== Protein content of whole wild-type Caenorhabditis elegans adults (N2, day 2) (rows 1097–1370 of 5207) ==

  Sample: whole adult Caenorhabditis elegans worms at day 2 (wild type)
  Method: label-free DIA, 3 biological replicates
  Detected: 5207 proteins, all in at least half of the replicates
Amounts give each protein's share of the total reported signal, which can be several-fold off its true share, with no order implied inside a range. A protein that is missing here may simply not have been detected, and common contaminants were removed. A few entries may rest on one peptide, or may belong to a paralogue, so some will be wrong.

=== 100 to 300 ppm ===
  aagr-4 (Glycoside hydrolase family 31 N-terminal domain-containing protein)
  acs-5 (Long-chain-fatty-acid--CoA ligase)
  alh-3 (10-formyltetrahydrofolate dehydrogenase)
  aly-2 (Chromatin target of PRMT1 protein C-terminal domain-containing protein)
  aqp-2 (Aquaporin-9)
  atp-4 (ATP synthase-coupling factor 6, mitochondrial)
  atx-2 (Ataxin-2 homolog)
  B0395.3 (Choline/carnitine acyltransferase domain-containing protein)
  bag-1 (BAG family molecular chaperone regulator 1)
  C05D11.1 (Uncharacterized protein C05D11.1)
  C23H5.8 (Reelin domain-containing protein)
  C48E7.1 (Uncharacterized protein)
  cat-4 (GTP cyclohydrolase 1)
  cbs-1/cbs-2 (Cystathionine beta-synthase cbs-1)
  CELE_F07A11.5 (Ribokinase)
  CELE_F25E2.2 (Abnormal cell migration protein 18-like fibronectin type I domain-containing protein)
  CELE_F25G6.9 (Signal recognition particle 14 kDa protein)
  CELE_F25H2.4 (MPN domain-containing protein)
  CELE_F55B11.2 (DUF19 domain-containing protein)
  CELE_K04C2.2 (DNA polymerase V)
  CELE_K11H12.8 (Growth hormone-inducible transmembrane protein)
  CELE_T07C4.3 (ANK_REP_REGION domain-containing protein)
  CELE_W08F4.3 (Sigma non-opioid intracellular receptor 1)
  CELE_Y47G6A.15 (DUF148 domain-containing protein)
  CELE_Y76B12C.3 (Selenoprotein F)
  cest-25 (Carboxylesterase type B domain-containing protein)
  col-103 (Nematode cuticle collagen N-terminal domain-containing protein)
  col-8 (Cuticle collagen 8)
  copz-1 (Probable coatomer subunit zeta)
  cysl-1 (Cysteine synthase 1)
  czw-1 (Centromere/kinetochore protein zw10 homolog)
  dhs-21 (L-xylulose reductase)
  djr-1.1/djr-1.2 (Glutathione-independent glyoxalase DJR-1.1)
  dnj-11 (DnaJ homolog subfamily C member 2)
  dpf-4 (Peptidase S9 prolyl oligopeptidase catalytic domain-containing protein)
  emc-2 (ER membrane protein complex subunit 2)
  faah-1 (Fatty acid amide hydrolase 1)
  glrx-21 (Glutaredoxin domain-containing protein)
  gmps-1 (Probable GMP synthase [glutamine-hydrolyzing])
  gop-3 (SAM50-like protein gop-3)
  gsnl-1 (Gelsolin-like protein 1)
  hrde-1 (Argonaute protein hrde-1)
  hrpu-2 (RRM domain-containing protein)
  hxk-3 (Phosphotransferase)
  K12H4.3 (Ribosome biogenesis protein BRX1 homolog)
  lec-10 (Galectin)
  let-60 (Ras protein let-60)
  lgg-1 (Protein lgg-1)
  lpin-1 (LNS2/PITP domain-containing protein)
  mlc-1/mlc-2 (Myosin regulatory light chain 1)
  mppb-1 (Mitochondrial-processing peptidase subunit beta)
  mrpl-13 (Ribosomal protein L13)
  mrpl-30 (39S ribosomal protein L30, mitochondrial)
  mrpl-44/mccc-2 (Large ribosomal subunit protein mL44)
  mrps-16 (Small ribosomal subunit protein bS16m)
  mrps-35 (Small ribosomal subunit protein mS35 mitochondrial conserved domain-containing protein)
  mrrf-1 (Ribosome-recycling factor, mitochondrial)
  nas-37 (Zinc metalloproteinase nas-37)
  ndua-7 (NADH dehydrogenase [ubiquinone] 1 alpha subcomplex subunit 7)
  nduf-5 (NADH dehydrogenase [ubiquinone] iron-sulfur protein 5)
  npp-21 (TPR_MLP1_2 domain-containing protein)
  nspg-13 (DUF19 domain-containing protein)
  ogdh-2 (Probable 2-oxoadipate dehydrogenase complex component E1 homolog)
  ostd-1 (Dolichyl-diphosphooligosaccharide--protein glycosyltransferase subunit 2)
  pab-2 (Polyadenylate-binding protein)
  pid-3 (Protein pid-3)
  pnp-1 (Purine nucleoside phosphorylase)
  ppm-2 (Probable protein phosphatase 2C T23F11.1)
  prdx-6 (Thioredoxin domain-containing protein)
  pwp-1 (WD_REPEATS_REGION domain-containing protein)
  qns-1 (Glutamine-dependent NAD(+) synthetase)
  R102.4 (Uncharacterized protein R102.4)
  rab-6.1/rab-6.2 (Ras-related protein rab-6.1)
  rod-1 (Kinetochore-associated protein rod-1)
  rpb-5 (DNA-directed RNA polymerases I, II, and III subunit RPABC1)
  rpn-12 (26S proteasome non-ATPase regulatory subunit 8)
  rrp-1 (Ribosomal RNA processing protein 1 homolog)
  sec-11 (Signal peptidase complex catalytic subunit SEC11)
  sec-23 (Protein transport protein SEC23)
  sftb-1 (Splicing factor 3B subunit 1 domain-containing protein)
  sfxn-1.5 (Sidoreflexin)
  sup-46 (RRM domain-containing protein)
  T09B9.4 (Uncharacterized protein T09B9.4)
  T26C12.1 (2-hydroxyacyl-CoA lyase 2)
  tag-297 (ShKT domain-containing protein)
  tdo-2 (Tryptophan 2,3-dioxygenase)
  tsfm-1 (Elongation factor Ts, mitochondrial)
  ttr-51 (Transthyretin-like family protein)
  unc-116 (Kinesin heavy chain)
  usp-4 (Ubiquitin carboxyl-terminal hydrolase)
  usp-5 (Ubiquitin carboxyl-terminal hydrolase)
  vha-1 (V-type proton ATPase 16 kDa proteolipid subunit c 1)
  vps-13a (Vacuolar protein sorting-associated protein 13)
  xpo-1 (Importin N-terminal domain-containing protein)
  xpo-2 (Exportin-2)
  Y37D8A.2 (Putative phospholipase B-like 1)
  Y92H12BR.3 (Uncharacterized protein Y92H12BR.3)
  ZK550.6 (Probable phytanoyl-CoA dioxygenase)
  ZK686.3 (Probable dolichyl-diphosphooligosaccharide--protein glycosyltransferase subunit 3)

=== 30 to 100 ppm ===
  aagr-2 (P-type domain-containing protein)
  acbp-1 (Acyl-CoA-binding protein homolog 1)
  acdh-11 (Acyl-CoA dehydrogenase family member 11)
  acl-14 (Phospholipid/glycerol acyltransferase domain-containing protein)
  adr-1 (A-to-I RNA editing regulator adr-1)
  agxt-1 (Alanine--glyoxylate aminotransferase)
  arx-1 (Actin-related protein 3)
  arx-2 (Actin-related protein 2)
  attf-2 (AT hook Transcription Factor family)
  B0228.7 (S-methyl-5'-thioadenosine phosphorylase)
  B0379.1 (Uncharacterized protein)
  B0464.9 (Probable protein phosphatase methylesterase 1)
  bub-3 (Mitotic checkpoint protein bub-3)
  C11D2.7 (PUA domain-containing protein)
  C14C10.5 (Proteasome activator complex subunit 4)
  C16C10.4 (Probable histone deacetylase complex subunit SAP18)
  C39B5.5 (Cystatin domain-containing protein)
  C45B2.2 (Neuropeptide-Like Protein)
  C48B6.2 (U3 small nucleolar ribonucleoprotein protein imp3)
  cap-2 (F-actin-capping protein subunit beta)
  ccdc-47 (PAT complex subunit CCDC47)
  cdk-1/cdk-5/cdk-9/… (Cyclin-dependent kinase 1)
  CELE_D2092.4 (Thioredoxin domain-containing protein)
  CELE_E04F6.9 (Periplasmic protein)
  CELE_F08F3.4 (L-threonine 3-dehydrogenase, mitochondrial)
  CELE_F10A3.17 (DUF38 domain-containing protein)
  CELE_F21D5.7 (Signal recognition particle 54 kDa protein)
  CELE_F29B9.11 (Cytochrome c oxidase polypeptide VIIc)
  CELE_F32D8.12 (D-lactate dehydrogenase (cytochrome))
  CELE_F35D11.4 (CYTH domain-containing protein)
  CELE_F42F12.4 (Acireductone dioxygenase)
  CELE_F46C5.9 (WD_REPEATS_REGION domain-containing protein)
  CELE_F48E8.3 (fumarate reductase (NADH))
  CELE_F53B3.6 (RNA-binding protein 6)
  CELE_F55B11.3 (DUF19 domain-containing protein)
  CELE_F56D3.1 (Apple domain-containing protein)
  CELE_M57.2 (Geranylgeranyl transferase type-2 subunit alpha)
  CELE_M60.4 (MARVEL domain-containing protein)
  CELE_T04A8.7 (1,4-alpha-glucan branching enzyme)
  CELE_T21B6.3 (Apple domain-containing protein)
  CELE_T24H7.9 (GyrI-like small molecule binding domain-containing protein)
  CELE_Y39B6A.1 (Histidine-rich glycoprotein-like)
  CELE_Y53G8AR.6 (SAP domain-containing protein)
  CELE_Y53G8AR.9 (C3H1-type domain-containing protein)
  CELE_Y7A5A.1 (Delta(24)-sterol reductase)
  CELE_Y82E9BR.14 (Glycolipid transfer protein domain-containing protein)
  cfim-2 (RRM domain-containing protein)
  clec-1 (C-type lectin domain-containing protein)
  cls-2 (Protein CLASP-2)
  cope-1 (Coatomer subunit epsilon)
  coq-5 (2-methoxy-6-polyprenyl-1,4-benzoquinol methylase, mitochondrial)
  cor-1 (Coronin-like protein cor-1)
  cox-7c (Cytochrome c oxidase polypeptide VIIc)
  ctsa-3.1 (Serine carboxypeptidase ctsa-3.1)
  cysl-3/cysl-2 (Cysteine synthase 3)
  cytb-5.2 (Cytochrome b5 heme-binding domain-containing protein)
  D2023.4 (Thialysine N-epsilon-acetyltransferase)
  dao-3 (C-1-tetrahydrofolate synthase, cytoplasmic)
  ddx-15 (Pre-mRNA-splicing factor ATP-dependent RNA helicase ddx-15)
  ddx-19 (RNA helicase)
  ddx-46 (RNA helicase)
  dhc-1 (Dynein heavy chain, cytoplasmic)
  dhs-13 (DeHydrogenases, Short chain)
  dib-1 (Thioredoxin-like protein)
  disl-2 (DIS3-like exonuclease 2)
  dlat-2 (2-oxoacid dehydrogenase acyltransferase catalytic domain-containing protein)
  dlg-1 (Disks large homolog 1)
  dli-1 (Dynein light intermediate chain)
  dpf-5 (acylaminoacyl-peptidase)
  dys-1 (Dystrophin-1)
  eftu-2 (Tr-type G domain-containing protein)
  elof-1 (Transcription elongation factor 1 homolog)
  F25G6.8 (Signal recognition particle 14 kDa protein)
  F26H9.5 (Probable phosphoserine aminotransferase)
  F42A8.1 (Uncharacterized protein F42A8.1)
  F52B11.2 (Probable phosphomannomutase)
  famh-136 (FAM161 homolog famh-136)
  fard-1 (Fatty acyl-CoA reductase)
  fat-5 (Delta(9)-fatty-acid desaturase fat-5)
  fust-1 (RNA-binding protein FUS)
  gfat-1 (glutamine--fructose-6-phosphate transaminase (isomerizing))
  glh-4 (ATP-dependent RNA helicase glh-4)
  goa-1/gpa-16/gpa-7/… (Guanine nucleotide-binding protein G(o) subunit alpha)
  gpx-2/gpx-1 (Glutathione peroxidase 2)
  gsk-3 (Glycogen synthase kinase-3)
  gst-20 (glutathione transferase)
  guk-1 (guanylate kinase)
  hpo-27 (Maestro heat-like repeat-containing protein family member 1 homolog)
  hpo-34 (ZM domain-containing protein)
  hsp-75 (Histidine kinase/HSP90-like ATPase domain-containing protein)
  ile-2 (L-type lectin-like domain-containing protein)
  imb-1 (Importin N-terminal domain-containing protein)
  K11H3.3 (Putative tricarboxylate transport protein, mitochondrial)
  kin-1 (cAMP-dependent protein kinase catalytic subunit)
  lbp-7 (Fatty acid-binding protein homolog 7)
  let-502 (Rho-associated protein kinase let-502)
  let-716 (rRNA biogenesis protein RRP5)
  lpd-9 (LiPid Depleted)
  mag-1 (Protein mago nashi homolog)
  marb-1 (Isochorismatase domain-containing protein 1)
  math-33 (Ubiquitin carboxyl-terminal hydrolase 7)
  mcm-5 (DNA replication licensing factor mcm-5)
  mcm-7 (DNA replication licensing factor MCM7)
  mct-2 (Major facilitator superfamily (MFS) profile domain-containing protein)
  mct-6 (Major facilitator superfamily (MFS) profile domain-containing protein)
  mmaa-1 (Methylmalonic aciduria type A homolog, mitochondrial)
  mrpl-11 (Large ribosomal subunit protein uL11m)
  mrpl-37 (Large ribosomal subunit protein mL37)
  mrpl-39 (Mitochondrial Ribosomal Protein, Large)
  mrps-22 (Mitochondrial Ribosomal Protein, Small)
  mrps-9 (Small ribosomal subunit protein uS9m)
  msp-55/msp-3/msp-63/… (Major sperm protein 55/57)
  mtr-4 (mRNA transport homolog 4)
  nape-2/nape-1 (N-acyl-phosphatidylethanolamine-hydrolyzing phospholipase D 2)
  nath-10 (RNA cytidine acetyltransferase)
  ndua-8 (NADH dehydrogenase [ubiquinone] 1 alpha subcomplex subunit 8)
  ndub-7 (NADH dehydrogenase [ubiquinone] 1 beta subcomplex subunit 7)
  nex-3 (Annexin)
  nkat-3 (Kynurenine--oxoglutarate transaminase)
  nlp-26 (Neuropeptide-Like Protein)
  npp-20 (Protein SEC13 homolog)
  nsf-1/cdc-48.2/cdc-48.1 (Vesicle-fusing ATPase)
  nubp-1 (Cytosolic Fe-S cluster assembly factor NUBP1 homolog)
  pabp-2 (RRM domain-containing protein)
  paic-1 (Probable multifunctional protein ADE2)
  pcyt-1 (Putative choline-phosphate cytidylyltransferase)
  pgam-5 (Serine/threonine-protein phosphatase Pgam5, mitochondrial)
  phat-4 (ShKT domain-containing protein)
  phy-2 (Prolyl 4-hydroxylase subunit alpha-2)
  pinn-4 (Peptidyl-prolyl cis-trans isomerase)
  pph-5 (Serine/threonine-protein phosphatase 5)
  pqn-83 (CX domain-containing protein)
  prdh-1 (Proline dehydrogenase 1, mitochondrial)
  prp-3 (U4/U6 small nuclear ribonucleoprotein Prp3)
  prp-8 (Pre-mRNA-splicing factor 8 homolog)
  rhr-1 (Ammonium transporter AmtB-like domain-containing protein)
  rml-3 (dTDP-4-dehydrorhamnose 3,5-epimerase)
  rnr-2 (Ribonucleoside-diphosphate reductase small chain)
  rpap-2 (Putative RNA polymerase II subunit B1 CTD phosphatase rpap-2)
  rsl-24D1 (Probable ribosome biogenesis protein RLP24)
  rsp-2 (Probable splicing factor, arginine/serine-rich 2)
  rsp-5 (Probable splicing factor, arginine/serine-rich 5)
  rsp-8 (RRM domain-containing protein)
  rsu-1 (Ras suppressor protein 1)
  ruvb-2 (RuvB-like 2)
  sax-7 (Neuroglian)
  sbds-1 (Ribosome maturation protein SBDS)
  scpl-1 (CTD small phosphatase-like protein 1)
  sfxn-5 (Sideroflexin-5)
  sgt-1 (SGTA homodimerisation domain-containing protein)
  skpo-1 (Peroxidase skpo-1)
  sluh-7 (Pre-mRNA-splicing factor SLU7)
  spcs-2 (Signal peptidase complex subunit 2)
  spds-1 (PABS domain-containing protein)
  srpa-68 (Signal recognition particle subunit SRP68)
  stl-1 (Stomatin-like protein stl-1)
  taap-1 (TAil-Anchored Protein)
  taco-1 (Transcriptional regulatory protein)
  tomm-70 (Mitochondrial import receptor subunit tomm-70)
  tufm-2 (protein-synthesizing GTPase)
  txl-1 (Thioredoxin-like protein)
  tyr-4 (ShKT domain-containing protein)
  uggt-1 (UDP-Glucose Glycoprotein glucosylTransferase)
  unc-11 (Phosphatidylinositol-binding clathrin assembly protein unc-11)
  unc-78 (Actin-interacting protein 1)
  unc-89 (Muscle M-line assembly protein unc-89)
  vps-2 (Charged multivesicular body protein 2a)
  wdr-4 (tRNA (guanine-N(7)-)-methyltransferase non-catalytic subunit)
  Y39B6A.34 (COA8 family protein Y39B6A.34, mitochondrial)
  Y53F4B.39 (Beta-lactamase-like protein 2 homolog)
  Y54E10A.10 (Ribosome production factor 2 homolog)
  zig-1 (Zwei Ig domain protein zig-1)
  ZK673.2 (Probable adenylate kinase isoenzyme ZK673.2)
  znf-622 (C2H2-type domain-containing protein)
  zyg-9 (Zygote defective protein 9)